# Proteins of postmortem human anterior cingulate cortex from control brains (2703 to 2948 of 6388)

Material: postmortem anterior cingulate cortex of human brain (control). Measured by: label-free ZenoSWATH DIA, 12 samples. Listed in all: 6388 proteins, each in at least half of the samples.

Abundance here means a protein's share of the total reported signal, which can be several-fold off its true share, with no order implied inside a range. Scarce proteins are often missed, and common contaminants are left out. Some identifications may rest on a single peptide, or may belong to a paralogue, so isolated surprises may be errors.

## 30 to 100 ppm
A1BG Alpha-1B-glycoprotein [P04217]
ABCB7 Iron-sulfur clusters transporter ABCB7, mitochondrial [O75027]
ABCB8 Mitochondrial potassium channel ATP-binding subunit [Q9NUT2]
ACIN1 Apoptotic chromatin condensation inducer in the nucleus [Q9UKV3]
ACSBG1 Long-chain-fatty-acid--CoA ligase ACSBG1 [Q96GR2]
ACSL1 Long-chain-fatty-acid--CoA ligase 1 [P33121]
ACTN3 Alpha-actinin-3 [Q08043]
ADGRL3 Adhesion G protein-coupled receptor L3 [Q9HAR2]
ADO 2-aminoethanethiol dioxygenase [Q96SZ5]
ADRM1 Proteasomal ubiquitin receptor ADRM1 [Q16186]
AKAP5 A-kinase anchor protein 5 [P24588]
AKR1C2 Aldo-keto reductase family 1 member C2 [P52895]
ANO10 Anoctamin-10 [Q9NW15]
AP3M1 AP-3 complex subunit mu-1 [Q9Y2T2]
APLP1 Amyloid beta precursor like protein 1 [P51693]
ARFGEF3 Brefeldin A-inhibited guanine nucleotide-exchange protein 3 [Q5TH69]
ARHGAP21 Rho GTPase-activating protein 21 [Q5T5U3]
ARHGAP5 Rho GTPase-activating protein 5 [Q13017]
ARHGEF12 Rho guanine nucleotide exchange factor 12 [Q9NZN5]
ARMCX3 Armadillo repeat-containing X-linked protein 3 [Q9UH62]
ARSB Arylsulfatase B [P15848]
ATE1 Arginyl-tRNA--protein transferase 1 [O95260]
BCR Breakpoint cluster region protein [P11274]
BROX BRO1 domain-containing protein BROX [Q5VW32]
C1QB Complement C1q subcomponent subunit B [P02746]
C2CD4C C2 calcium-dependent domain-containing protein 4C [Q8TF44]
CACNA1A Voltage-dependent P/Q-type calcium channel subunit alpha-1A [O00555]
CACNA1B Voltage-dependent N-type calcium channel subunit alpha-1B [Q00975]
CACNA1E Voltage-dependent R-type calcium channel subunit alpha-1E [Q15878]
CACNA2D2 Voltage-dependent calcium channel subunit alpha-2/delta-2 [Q9NY47]
CACNA2D3 Voltage-dependent calcium channel subunit alpha-2/delta-3 [Q8IZS8]
CACNB4 Voltage-dependent L-type calcium channel subunit beta-4 [O00305]
CACNG8 Voltage-dependent calcium channel gamma-8 subunit [Q8WXS5]
CAMK1 Calcium/calmodulin-dependent protein kinase type 1 [Q14012]
CAVIN2 Caveolae-associated protein 2 [O95810]
CCDC127 Coiled-coil domain-containing protein 127 [Q96BQ5]
CCDC47 PAT complex subunit CCDC47 [Q96A33]
CDKL5 Cyclin-dependent kinase-like 5 [O76039]
CELF4 CUGBP Elav-like family member 4 [Q9BZC1]
CELF5 CUGBP Elav-like family member 5 [Q8N6W0]
CEPT1 Choline/ethanolaminephosphotransferase 1 [Q9Y6K0]
CERS2 Ceramide synthase 2 [Q96G23]
CFH Complement factor H [P08603]
CLTA Clathrin light chain A [P09496]
CNN1 Calponin-1 [P51911]
CNPY3 Protein canopy homolog 3 [Q9BT09]
COL12A1 Collagen alpha-1(XII) chain [Q99715]
COL14A1 Collagen alpha-1(XIV) chain [Q05707]
COMTD1 Catechol O-methyltransferase domain-containing protein 1 [Q86VU5]
COX20 Cytochrome c oxidase assembly protein COX20, mitochondrial [Q5RI15]
CP Ceruloplasmin [P00450]
CPD Carboxypeptidase D [O75976]
CRK Adapter molecule crk [P46108]
CRP C-reactive protein [P02741]
CRYZL1 Quinone oxidoreductase-like protein 1 [O95825]
CSK Tyrosine-protein kinase CSK [P41240]
CSNK1D Casein kinase I isoform delta [P48730]
CSNK1G1 Casein kinase I isoform gamma-1 [Q9HCP0]
CTH Cystathionine gamma-lyase [P32929]
CTPS2 CTP synthase 2 [Q9NRF8]
CYSTM1 Cysteine-rich and transmembrane domain-containing protein 1 [Q9H1C7]
DCTN5 Dynactin subunit 5 [Q9BTE1]
DDHD2 Triacylglycerol hydrolase DDHD2 [O94830]
DDX46 Probable ATP-dependent RNA helicase DDX46 [Q7L014]
DENND4B DENN domain-containing protein 4B [O75064]
DFFA DNA fragmentation factor subunit alpha [O00273]
DGKG Diacylglycerol kinase gamma [P49619]
DGKZ Diacylglycerol kinase zeta [Q13574]
DHCR7 7-dehydrocholesterol reductase [Q9UBM7]
DHX15 ATP-dependent RNA helicase DHX15 [O43143]
DRG1 Developmentally-regulated GTP-binding protein 1 [Q9Y295]
DTX3 Probable E3 ubiquitin-protein ligase DTX3 [Q8N9I9]
DUSP23 Dual specificity protein phosphatase 23 [Q9BVJ7]
DUT Deoxyuridine 5'-triphosphate nucleotidohydrolase, mitochondrial [P33316]
EFTUD2 116 kDa U5 small nuclear ribonucleoprotein component [Q15029]
EIF2B1 Translation initiation factor eIF2B subunit alpha [Q14232]
EIF3M Eukaryotic translation initiation factor 3 subunit M [Q7L2H7]
EMC4 ER membrane protein complex subunit 4 [Q5J8M3]
EMC8 ER membrane protein complex subunit 8 [O43402]
EML5 Echinoderm microtubule-associated protein-like 5 [Q05BV3]
ENAH Protein enabled homolog [Q8N8S7]
ENTPD2 Ectonucleoside triphosphate diphosphohydrolase 2 [Q9Y5L3]
EPS15 Epidermal growth factor receptor substrate 15 [P42566]
ERBB4 Receptor tyrosine-protein kinase erbB-4 [Q15303]
EXOC6B Exocyst complex component 6B [Q9Y2D4]
EXOG Nuclease EXOG, mitochondrial [Q9Y2C4]
FAAH Fatty-acid amide hydrolase 1 [O00519]
FADS2 Acyl-CoA 6-desaturase [O95864]
FAM171A2 Protein FAM171A2 [A8MVW0]
FMR1 Fragile X messenger ribonucleoprotein 1 [Q06787]
FOLR2 Folate receptor beta [P14207]
GABRB1 Gamma-aminobutyric acid receptor subunit beta-1 [P18505]
GABRB3 Gamma-aminobutyric acid receptor subunit beta-3 [P28472]
GALK1 Galactokinase [P51570]
GBA1 Lysosomal acid glucosylceramidase [P04062]
GLS2 Glutaminase liver isoform, mitochondrial [Q9UI32]
GOLGA3 Golgin subfamily A member 3 [Q08378]
GPRC5B G-protein coupled receptor family C group 5 member B [Q9NZH0]
GRID1 Glutamate receptor ionotropic, delta-1 [Q9ULK0]
GRSF1 G-rich sequence factor 1 [Q12849]
GSPT2 Eukaryotic peptide chain release factor GTP-binding subunit ERF3B [Q8IYD1]
HAX1 HCLS1-associated protein X-1 [O00165]
HBS1L HBS1-like protein [Q9Y450]
HEBP2 Heme-binding protein 2 [Q9Y5Z4]
HECW2 E3 ubiquitin-protein ligase HECW2 [Q9P2P5]
HID1 Protein HID1 [Q8IV36]
IBA57 Iron-sulfur cluster assembly factor IBA57, mitochondrial [Q5T440]
IDI1 Isopentenyl-diphosphate Delta-isomerase 1 [Q13907]
IFNGR1 Interferon gamma receptor 1 [P15260]
IGHG3 Immunoglobulin heavy constant gamma 3 [P01860]
ITCH E3 ubiquitin-protein ligase Itchy homolog [Q96J02]
ITGAE Integrin alpha-E [P38570]
ITIH4 Inter-alpha-trypsin inhibitor heavy chain H4 [Q14624]
JAM2 Junctional adhesion molecule B [P57087]
KATNB1 Katanin p80 WD40 repeat-containing subunit B1 [Q9BVA0]
KCNC2 Voltage-gated potassium channel KCNC2 [Q96PR1]
KCNQ2 Potassium voltage-gated channel subfamily KQT member 2 [O43526]
KIF13B Kinesin-like protein KIF13B [Q9NQT8]
KIF3B Kinesin-like protein KIF3B [O15066]
KIF9 Kinesin-like protein KIF9 [Q9HAQ2]
KIFBP KIF-binding protein [Q96EK5]
LDHD Probable D-lactate dehydrogenase, mitochondrial [Q86WU2]
LGI4 Leucine-rich repeat LGI family member 4 [Q8N135]
LIPE Hormone-sensitive lipase [Q05469]
LMBRD2 G-protein coupled receptor-associated protein LMBRD2 [Q68DH5]
LMNB1 Lamin-B1 [P20700]
LPCAT1 Lysophosphatidylcholine acyltransferase 1 [Q8NF37]
LRRC20 Leucine-rich repeat-containing protein 20 [Q8TCA0]
LRRTM2 Leucine-rich repeat transmembrane neuronal protein 2 [O43300]
LTN1 E3 ubiquitin-protein ligase listerin [O94822]
MDP1 Magnesium-dependent phosphatase 1 [Q86V88]
MECP2 Methyl-CpG-binding protein 2 [P51608]
Mgu Uroporphyrinogen-III synthase [P10746]
MOB4 MOB-like protein phocein [Q9Y3A3]
MPDU1 Mannose-P-dolichol utilization defect 1 protein [O75352]
MT-CO3 Cytochrome c oxidase subunit 3 [P00414]
MT-ND6 NADH-ubiquinone oxidoreductase chain 6 [P03923]
MYO1B Unconventional myosin-Ib [O43795]
MYO6 Unconventional myosin-VI [Q9UM54]
NAT8L N-acetylaspartate synthetase [Q8N9F0]
NDEL1 Nuclear distribution protein nudE-like 1 [Q9GZM8]
NDUFA7 NADH dehydrogenase [ubiquinone] 1 alpha subcomplex subunit 7 [O95182]
NEDD4L E3 ubiquitin-protein ligase NEDD4-like [Q96PU5]
NEDD8 Ubiquitin-like protein NEDD8 [Q15843]
NEU3 Sialidase-3 [Q9UQ49]
NFU1 NFU1 iron-sulfur cluster scaffold homolog, mitochondrial [Q9UMS0]
NLGN2 Neuroligin-2 [Q8NFZ4]
NME3 Nucleoside diphosphate kinase 3 [Q13232]
NPC2 NPC intracellular cholesterol transporter 2 [P61916]
NTRK3 NT-3 growth factor receptor [Q16288]
NUDT21 Cleavage and polyadenylation specificity factor subunit 5 [O43809]
P2RX7 P2X purinoceptor 7 [Q99572]
PACS2 Phosphofurin acidic cluster sorting protein 2 [Q86VP3]
PCBD1 Pterin-4-alpha-carbinolamine dehydratase [P61457]
PCDH7 Protocadherin-7 [O60245]
PCK2 Phosphoenolpyruvate carboxykinase [GTP], mitochondrial [Q16822]
PCSK1 Neuroendocrine convertase 1 [P29120]
PDE6D Retinal rod rhodopsin-sensitive cGMP 3',5'-cyclic phosphodiesterase subunit delta [O43924]
PFAS Phosphoribosylformylglycinamidine synthase [O15067]
PFDN2 Prefoldin subunit 2 [Q9UHV9]
PHYHD1 Phytanoyl-CoA dioxygenase domain-containing protein 1 [Q5SRE7]
PIK3R1 Phosphatidylinositol 3-kinase regulatory subunit alpha [P27986]
PLA2G6 85/88 kDa calcium-independent phospholipase A2 [O60733]
PLEKHA6 Pleckstrin homology domain-containing family A member 6 [Q9Y2H5]
PLIN3 Perilipin-3 [O60664]
PLSCR4 Phospholipid scramblase 4 [Q9NRQ2]
PLXNA2 Plexin-A2 [O75051]
PLXNC1 Plexin-C1 [O60486]
PNPT1 Polyribonucleotide nucleotidyltransferase 1, mitochondrial [Q8TCS8]
POMGNT2 Protein O-linked-mannose beta-1,4-N-acetylglucosaminyltransferase 2 [Q8NAT1]
PPM1B Protein phosphatase 1B [O75688]
PPP2R2D Serine/threonine-protein phosphatase 2A 55 kDa regulatory subunit B delta isoform [Q66LE6]
PPP2R5C Serine/threonine-protein phosphatase 2A 56 kDa regulatory subunit gamma isoform [Q13362]
PPP3CC Serine/threonine-protein phosphatase 2B catalytic subunit gamma isoform [P48454]
PRKAG2 5'-AMP-activated protein kinase subunit gamma-2 [Q9UGJ0]
PRPS2 Ribose-phosphate pyrophosphokinase 2 [P11908]
PRUNE1 Exopolyphosphatase PRUNE1 [Q86TP1]
PSPH Phosphoserine phosphatase [P78330]
PTDSS2 Phosphatidylserine synthase 2 [Q9BVG9]
PYGL Glycogen phosphorylase, liver form [P06737]
QARS1 Glutamine--tRNA ligase [P47897]
RALGAPA1 Ral GTPase-activating protein subunit alpha-1 [Q6GYQ0]
RALGAPB Ral GTPase-activating protein subunit beta [Q86X10]
RALY RNA-binding protein Raly [Q9UKM9]
RBFOX3 RNA binding protein fox-1 homolog 3 [A6NFN3]
RBM17 Splicing factor 45 [Q96I25]
REXO2 Oligoribonuclease, mitochondrial [Q9Y3B8]
RPA3 Replication protein A 14 kDa subunit [P35244]
RPL17 Large ribosomal subunit protein uL22 [P18621]
RPLP1 Large ribosomal subunit protein P1 [P05386]
SDSL Serine dehydratase-like [Q96GA7]
SEC24B Protein transport protein Sec24B [O95487]
SEC61A2 Protein transport protein Sec61 subunit alpha isoform 2 [Q9H9S3]
SESTD1 SEC14 domain and spectrin repeat-containing protein 1 [Q86VW0]
SEZ6L2 Seizure 6-like protein 2 [Q6UXD5]
SH3KBP1 SH3 domain-containing kinase-binding protein 1 [Q96B97]
SLC25A18 Mitochondrial glutamate carrier 2 [Q9H1K4]
SLIRP SRA stem-loop-interacting RNA-binding protein, mitochondrial [Q9GZT3]
SMARCC2 SWI/SNF complex subunit SMARCC2 [Q8TAQ2]
SNRPB2 U2 small nuclear ribonucleoprotein B'' [P08579]
SNRPD3 Small nuclear ribonucleoprotein Sm D3 [P62318]
SNTB2 Beta-2-syntrophin [Q13425]
SNX17 Sorting nexin-17 [Q15036]
SPTB Spectrin beta chain, erythrocytic [P11277]
SQOR Sulfide:quinone oxidoreductase, mitochondrial [Q9Y6N5]
SRP54 Signal recognition particle subunit SRP54 [P61011]
SSH2 Protein phosphatase Slingshot homolog 2 [Q76I76]
SSRP1 FACT complex subunit SSRP1 [Q08945]
STAM2 Signal transducing adapter molecule 2 [O75886]
STAT3 Signal transducer and activator of transcription 3 [P40763]
STRADA STE20-related kinase adapter protein alpha [Q7RTN6]
STRIP1 Striatin-interacting protein 1 [Q5VSL9]
STRN3 Striatin-3 [Q13033]
STS Steryl-sulfatase [P08842]
SUGP2 SURP and G-patch domain-containing protein 2 [Q8IX01]
SYT5 Synaptotagmin-5 [O00445]
TACO1 Translational activator of cytochrome c oxidase 1 [Q9BSH4]
TAOK1 Serine/threonine-protein kinase TAO1 [Q7L7X3]
TBC1D13 TBC1 domain family member 13 [Q9NVG8]
TBCE Tubulin-specific chaperone E [Q15813]
THAP4 Peroxynitrite isomerase THAP4 [Q8WY91]
THUMPD1 THUMP domain-containing protein 1 [Q9NXG2]
TLE3 Transducin-like enhancer protein 3 [Q04726]
TM7SF2 Delta(14)-sterol reductase TM7SF2 [O76062]
TM9SF4 Transmembrane 9 superfamily member 4 [Q92544]
TMED9 Transmembrane emp24 domain-containing protein 9 [Q9BVK6]
TMEM177 Transmembrane protein 177 [Q53S58]
TMEM245 Transmembrane protein 245 [Q9H330]
TRAPPC12 Trafficking protein particle complex subunit 12 [Q8WVT3]
TRAPPC2L Trafficking protein particle complex subunit 2-like protein [Q9UL33]
TRAPPC6B Trafficking protein particle complex subunit 6B [Q86SZ2]
TRIO Triple functional domain protein [O75962]
TRMT1 tRNA (guanine(26)-N(2))-dimethyltransferase [Q9NXH9]
TRMT10C tRNA methyltransferase 10 homolog C [Q7L0Y3]
TSC2 Tuberin [P49815]
UAP1L1 UDP-N-acetylhexosamine pyrophosphorylase-like protein 1 [Q3KQV9]
UBE4A Ubiquitin conjugation factor E4 A [Q14139]
UBL4A Ubiquitin-like protein 4A [P11441]
UBLCP1 Ubiquitin-like domain-containing CTD phosphatase 1 [Q8WVY7]
VAMP5 Vesicle-associated membrane protein 5 [O95183]
VKORC1L1 Vitamin K epoxide reductase complex subunit 1-like protein 1 [Q8N0U8]
WDFY3 WD repeat and FYVE domain-containing protein 3 [Q8IZQ1]
XPOT Exportin-T [O43592]
YARS2 Tyrosine--tRNA ligase, mitochondrial [Q9Y2Z4]
YES1 Tyrosine-protein kinase Yes [P07947]
YJEFN3 YjeF N-terminal domain-containing protein 3 [A6XGL0]